**Cer 18:0;O2/22:0;O**

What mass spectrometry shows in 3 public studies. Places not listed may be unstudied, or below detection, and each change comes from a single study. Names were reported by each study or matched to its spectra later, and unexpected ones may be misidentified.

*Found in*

  brain (Mesocricetus auratus); 1 study
  lung (Mus musculus); 1 study
  liver (Mus musculus); 1 study
  brain (Mus musculus); 1 study